# Homo sapiens ZNFX1 (NFX1-type zinc finger-containing protein 1) (entries 1 to 184 of 369)

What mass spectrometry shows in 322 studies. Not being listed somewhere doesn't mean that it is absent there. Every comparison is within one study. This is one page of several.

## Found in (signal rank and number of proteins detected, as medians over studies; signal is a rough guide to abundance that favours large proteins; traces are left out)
* urinary bladder [no. 180 of 1600 (1 study)]
* chorionic villi [no. 300 of 1500 (1 study)]
* LM2 cells [no. 890 of 7400 (1 study)]
* patient-derived tumoroids [no. 900 of 6600 (1 study)]
* HFFF-TERT fibroblasts (Homo sapiens with human cytomegalovirus) [no. 860 of 5800 (1 study)]
* JJN-3 cells [no. 1200 of 8400 (1 study)]
* 1321N1 cells [no. 1700 of 11000 (1 study)]
* fibroblasts (Homo sapiens with Murine respirovirus) [no. 1400 of 7300 (1 study)]
* renal proximal tubular epithelial cells [no. 1500 of 7500 (1 study)]
* renal proximal tubular epithelial cells (Homo sapiens with BK polyomavirus) [no. 1500 of 7500 (1 study)]
* thyroid [no. 750 of 1900 (1 study)]
* D283 Med cells [no. 1700 of 9600 (1 study)]
* foreskin fibroblasts [no. 1700 of 7200 (1 study)]
* OCI-Ly1 cells [no. 1800 of 7900 (1 study)]
* A549 cells (Homo sapiens with Simian adenovirus Y25 with Severe acute respiratory syndrome coronavirus 2) [no. 1600 of 6400 (1 study)]
* SW1990 cells [no. 1700 of 7000 (1 study)]
* NCI-H929 cells [no. 2000 of 8500 (1 study)]
* mesangial cells [no. 1800 of 6800 (1 study)]
* SCaBER cells [no. 1600 of 5400 (1 study)]
* HFFF-TERT fibroblasts (Homo sapiens with Human betaherpesvirus 5) [no. 1800 of 7000 (2 studies, 1400 to 2200)]
* MCF7 and T47D cells [no. 1900 of 7400 (1 study)]
* HCCLM3 cells [no. 1700 of 5800 (1 study)]
* 1BR3-hTERT cells [no. 1900 of 7400 (1 study)]
* urothelial cells [no. 1900 of 7500 (1 study)]
* urothelial cells (Homo sapiens with BK polyomavirus) [no. 1900 of 7500 (1 study)]
* kidney tubular epithelial cells [no. 2100 of 9200 (1 study)]
* mesenchymal stem cells [no. 1800 of 6300 (3 studies, 1300 to 3100)]
* SCC13 cells [no. 1500 of 4400 (1 study)]
* HPAC cells [no. 1900 of 6100 (1 study)]
* pleura [no. 1800 of 5500 (1 study)]
* THP-1 macrophages (Homo sapiens with Vaccinia virus) [no. 2100 of 7200 (1 study)]
* tumor pericytes [no. 1900 of 5600 (1 study)]
* fibroblasts [no. 2200 of 7300 (3 studies, 1400 to 4800)]
* HFFF2 cells [no. 2100 of 6700 (1 study)]
* SK-MEL-28 cells [no. 2600 of 11000 (1 study)]
* fibroblasts (Homo sapiens with Human betaherpesvirus 5) [no. 2100 of 6900 (1 study)]
* HT-1080 cells [no. 2300 of 8200 (3 studies, 1800 to 2900)]
* RC-K8 cells [no. 2300 of 7800 (1 study)]
* low-grade serous ovarian cancer cells [no. 1500 of 3400 (1 study)]
* HFFF-TERT fibroblasts [no. 2200 of 6900 (2 studies, 2100 to 2400)]
* HFFF2 cells (Homo sapiens with Human betaherpesvirus 5) [no. 2200 of 6800 (1 study)]
* A549 cells (Homo sapiens with Influenza B virus) [no. 2000 of 5300 (1 study)]
* mature monocyte-derived dendritic cells [no. 1700 of 3800 (1 study)]
* MRC-5 cells (Homo sapiens with Simian adenovirus Y25 with Severe acute respiratory syndrome coronavirus 2) [no. 2100 of 5900 (1 study)]
* HFFF-TERT fibroblasts (Homo sapiens with Vaccinia virus) [no. 2300 of 6900 (2 studies, 2300 to 2400)]
* KBM-7 cells [no. 2400 of 7500 (1 study)]
* MRC-5 cells [no. 2200 of 5900 (1 study)]
* MCF7-TR cells [no. 1600 of 3100 (1 study)]
* LNCaP cells [no. 2300 of 6600 (3 studies, 1500 to 4900)]
* A549 cells (Homo sapiens with Influenza A virus) [no. 2700 of 8600 (3 studies, 1700 to 5100)]
* coronary artery smooth muscle cells [no. 1800 of 4000 (1 study)]
* BT-20 cells [no. 2700 of 8100 (1 study)]
* TIG-3 cells [no. 2400 of 6700 (1 study)]
* Panc 10.05 cells [no. 2200 of 5500 (1 study)]
* urothelial tumoroids [no. 1900 of 3800 (1 study)]
* keratinocytes [no. 2100 of 4300 (1 study)]
* SNU-423 cells [no. 2600 of 6600 (1 study)]
* TEX cells [no. 2600 of 6800 (1 study)]
* THP-1 macrophages [no. 2400 of 5500 (4 studies, 1500 to 2600)]
* SK-BR-3 cells [no. 2400 of 5600 (1 study)]
* LS180 cells [no. 3400 of 11000 (1 study)]
* THP-1 cells [no. 2400 of 5600 (4 studies, 2100 to 4000)]
* THP-1 cells (Homo sapiens with Mycobacterium marinum) [no. 1900 of 3100 (1 study)]
* monocyte-derived mature dendritic cells [no. 2100 of 3900 (1 study)]
* pericytes [no. 2800 of 6500 (1 study)]
* lymphoma cell lines [no. 3300 of 9100 (1 study)]
* hTERT RPE-1 cells [no. 3100 of 7800 (2 studies, 1700 to 4500)]
* MDA-MB-231-LM2 cells [no. 2600 of 5600 (1 study)]
* A-498 cells [no. 3000 of 7400 (1 study)]
* OECM-1 cells [no. 2900 of 6700 (1 study)]
* valve interstitial cells [no. 3100 of 7600 (1 study)]
* MEL202 R625G-DEG cells [no. 3200 of 7900 (1 study)]
* urothelial tumor cells [no. 2200 of 3700 (1 study)]
* HepG2 cells [no. 3200 of 8200 (3 studies, 1400 to 6600)]
* mature monocyte-derived dendritic cells (Homo sapiens with human herpesvirus 2) [no. 2200 of 3800 (1 study)]
* SNU-C5 cells (Homo sapiens with Escherichia coli) [no. 3400 of 9100 (1 study)]
* lung [no. 3400 of 8800 (3 studies, 2100 to 4800)]
* AML cells [no. 2900 of 6000 (3 studies, 140 to 4100)]
* dermal microvascular endothelial cells [no. 3100 of 6700 (2 studies, 2400 to 3800)]
* EA.hy926 cells [no. 3400 of 7900 (2 studies, 3000 to 3700)]
* glioblastoma cells [no. 3500 of 8700 (2 studies, 3100 to 3900)]
* SNU-C5 cells [no. 3400 of 8000 (1 study)]
* RKO cells [no. 3200 of 7000 (5 studies, 1800 to 4500)]
* NALM-6 cells [no. 3400 of 8100 (1 study)]
* BT-549 cells [no. 3200 of 7000 (3 studies, 2800 to 4000)]
* ARPE-19 cells [no. 3500 of 8300 (1 study)]
* Calu-3 cells (Homo sapiens with Severe acute respiratory syndrome coronavirus 2) [no. 3300 of 7400 (3 studies, 1300 to 4500)]
* pericytes (Homo sapiens with Severe acute respiratory syndrome coronavirus 2) [no. 3100 of 6500 (1 study)]
* pericytes (Homo sapiens with Human immunodeficiency virus 1 with Severe acute respiratory syndrome coronavirus 2) [no. 3100 of 6500 (1 study)]
* umbilical vein endothelial cells [no. 3000 of 5900 (3 studies, 2700 to 3400)]
* GAMG cells [no. 3300 of 7000 (2 studies, 2900 to 3700)]
* Caco-2 cells (Homo sapiens with Severe acute respiratory syndrome coronavirus 2) [no. 3400 of 7400 (1 study)]
* GP2d cells [no. 3300 of 6700 (1 study)]
* synovial membrane [no. 3400 of 7000 (1 study)]
* SUM159PT cells [no. 3100 of 6000 (4 studies, 2000 to 4200)]
* DU145 cells [no. 3200 of 6200 (2 studies, 3000 to 3400)]
* cultured breast cell line [no. 3400 of 6900 (1 study)]
* HaCaT cells [no. 3700 of 8400 (3 studies, 1200 to 5200)]
* AsPC-1 cells [no. 3300 of 6700 (1 study)]
* MDA-MB-468 cells [no. 3300 of 6700 (3 studies, 3000 to 4600)]
* monocyte-derived mature dendritic cells (Homo sapiens with Human alphaherpesvirus 2) [no. 2600 of 3900 (1 study)]
* MDA-MB-231 cells [no. 3300 of 6500 (12 studies, middle half 2400 to 3900)]
* skin-derived mast cells [no. 2600 of 4100 (1 study)]
* U2OS cells [no. 3600 of 7500 (8 studies, middle half 3000 to 4600)]
* monocyte-derived mature dendritic cells (Homo sapiens with Human alphaherpesvirus 1) [no. 2600 of 3900 (1 study)]
* HEK293 cells [no. 3800 of 8200 (5 studies, 1900 to 5700)]
* 22Rv1 cells [no. 3500 of 7000 (2 studies, 2300 to 4700)]
* hepatic stellate cells [no. 3400 of 6400 (1 study)]
* MM.1S cells [no. 3900 of 8300 (1 study)]
* mammary epithelial and breast cancer cell lines [no. 2800 of 4300 (1 study)]
* colorectal cancer organoids [no. 3400 of 6200 (1 study)]
* skin fibroblasts [no. 3200 of 5700 (3 studies, 1900 to 4900)]
* white matter [no. 3600 of 6900 (1 study)]
* T47D cells [no. 3400 of 6200 (2 studies, 2700 to 4100)]
* liver sinusoidal endothelial cells [no. 3600 of 6800 (1 study)]
* low-grade serous ovarian carcinoma cell lines [no. 3200 of 5500 (1 study)]
* dermal fibroblasts [no. 3500 of 6400 (3 studies, 3200 to 4400)]
* PANC-1 cells [no. 3900 of 7800 (3 studies, 2700 to 5800)]
* Caco-2 cells [no. 3700 of 7100 (2 studies, 3600 to 3800)]
* monocyte-derived macrophages [no. 3300 of 5700 (2 studies, 2900 to 3700)]
* LX-2 cells [no. 3800 of 7300 (2 studies, 3200 to 4300)]
* pancreatic cancer cells [no. 3700 of 7000 (2 studies, 3500 to 3900)]
* liver spheroids [no. 3400 of 5900 (1 study)]
* blood neutrophils [no. 3000 of 4400 (2 studies, 2700 to 3300)]
* MIA PaCa-2 cells [no. 3700 of 7000 (3 studies, 2600 to 5300)]
* HCT116 cells [no. 3700 of 6700 (14 studies, middle half 2800 to 4200)]
* cervical squamous cell carcinoma cells [no. 3600 of 6300 (1 study)]
* KM12L4a cells [no. 3400 of 5600 (1 study)]
* iPSC-derived macrophages [no. 3800 of 7200 (2 studies, 3400 to 4200)]
* A549 cells [no. 3800 of 7300 (15 studies, middle half 2600 to 4300)]
* K029A cells [no. 3700 of 6600 (1 study)]
* pancreatic stroma [no. 3300 of 5300 (1 study)]
* A549 cells (Homo sapiens with Human adenovirus C serotype 5) [no. 3400 of 5600 (1 study)]
* NCI-H1568 cells [no. 3800 of 7200 (1 study)]
* HFF-1 cells (Homo sapiens with Human betaherpesvirus 5) [no. 3200 of 5100 (1 study)]
* cultured cancer cells [no. 4200 of 8300 (1 study)]
* bronchial epithelial cells [no. 3400 of 5500 (1 study)]
* T24 cells [no. 4100 of 7700 (2 studies, 3600 to 4500)]
* retinal pigment epithelium [no. 3900 of 7100 (1 study)]
* HUVEC-CS cells [no. 3600 of 5900 (1 study)]
* OVCAR-8 cells [no. 3800 of 6600 (1 study)]
* PSN1 cells [no. 4400 of 8900 (1 study)]
* LS1034 cells [no. 4200 of 7900 (1 study)]
* BLM cells [no. 4200 of 7700 (1 study)]
* embryoid bodies [no. 4000 of 7200 (1 study)]
* A375 cells [no. 4300 of 8000 (5 studies, 3700 to 5500)]
* BJ-5ta cells [no. 3800 of 6400 (1 study)]
* HEK293 Flp-In cells [no. 4400 of 8400 (1 study)]
* SK-MEL-147 cells [no. 4300 of 8000 (1 study)]
* giant cell tumor of bone cells [no. 4000 of 7000 (1 study)]
* BT-474 cells [no. 3700 of 5800 (4 studies, 2500 to 5100)]
* placenta barrier model [no. 4000 of 7000 (1 study)]
* MCF7 cells [no. 4300 of 7800 (9 studies, middle half 3400 to 4500)]
* Hep3B2.1-7 cells [no. 3900 of 6600 (1 study)]
* Calu-3 cells [no. 4200 of 7400 (2 studies, 3800 to 4500)]
* bone marrow mesenchymal stem cells [no. 4100 of 7100 (1 study)]
* bronchial epithelial cells (Homo sapiens with Severe acute respiratory syndrome coronavirus 2) [no. 3600 of 5400 (1 study)]
* A549-ACE2 cells (Homo sapiens with Severe acute respiratory syndrome coronavirus 2) [no. 3900 of 6300 (1 study)]
* head and neck squamous cell carcinoma tumor [no. 4700 of 9200 (1 study)]
* bronchial epithelial cells (Homo sapiens with Severe acute respiratory syndrome-related coronavirus) [no. 3600 of 5400 (1 study)]
* HT-29 cells [no. 4700 of 9100 (3 studies, 2300 to 4800)]
* SKOV3-IP1 cells [no. 3900 of 6300 (1 study)]
* Jurkat cells [no. 4300 of 7600 (4 studies, 1900 to 5300)]
* T-ALL cells [no. 4200 of 7500 (1 study)]
* NCI-H1975 cells [no. 4400 of 7900 (1 study)]
* PC-3 cells [no. 4300 of 7500 (5 studies, 1600 to 5000)]
* osteoblasts [no. 4200 of 7100 (1 study)]
* WM239A cells [no. 4200 of 7200 (1 study)]
* breast tumor [no. 4100 of 6700 (1 study)]
* HEK293T cells [no. 3700 of 5600 (3 studies, 3300 to 5900)]
* peripheral blood mononuclear cells [no. 3900 of 6300 (1 study)]
* A549-hACE2 cells [no. 4100 of 6700 (1 study)]
* A549-hACE2 cells (Homo sapiens with Severe acute respiratory syndrome coronavirus 2) [no. 4100 of 6700 (1 study)]
* melanoma cells [no. 4300 of 7400 (1 study)]
* induced pluripotent stem cells [no. 4400 of 7600 (2 studies, 3700 to 5000)]
* U-87 MG cells [no. 4400 of 7900 (2 studies, 3700 to 5200)]
* A549-ACE2 cells [no. 4000 of 6300 (1 study)]
* Huh7 cells [no. 5100 of 10000 (2 studies, 4000 to 6200)]
* HaCaT cells (Homo sapiens with Human alphaherpesvirus 1) [no. 3800 of 5800 (1 study)]
* iPSC-derived astrocytes (Homo sapiens with JC polyomavirus) [no. 4400 of 7600 (1 study)]
* NCI-H2030 cells [no. 4500 of 7900 (1 study)]
* MOLT-4 cells [no. 3800 of 5600 (2 studies, 3400 to 4200)]
* iPSC-derived microglia [no. 4100 of 6500 (1 study)]
* embryonic stem cells [no. 4600 of 8000 (2 studies, 3900 to 5200)]